## VIT_18s0001g14450 Ferredoxin--NADP reductase, Vitis vinifera [E0CQ75]

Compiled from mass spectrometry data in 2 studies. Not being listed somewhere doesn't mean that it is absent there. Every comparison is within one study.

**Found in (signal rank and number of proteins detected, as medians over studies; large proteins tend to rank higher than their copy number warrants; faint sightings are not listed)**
young leaf  no. 140 of 2400 (1 study)
young leaf (Vitis vinifera with Grapevine red blotch virus)  no. 160 of 2400 (1 study)
leaf  no. 180 of 2900 (1 study)
leaf (Vitis vinifera with Grapevine red blotch virus)  no. 200 of 3000 (1 study)
berry mesocarp  no. 880 of 1400 (1 study)
leaf petiole (Vitis vinifera with Grapevine red blotch virus)  no. 1700 of 4000 (1 study)
leaf petiole  no. 1800 of 3900 (1 study)

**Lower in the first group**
berry mesocarp of Niagara Rosada grapevine; veraison vs pre-veraison: 3.4-fold (n=3)
berry mesocarp of Niagara Rosada grapevine; post-veraison vs pre-veraison: quantified only in Pre-veraison (n=3)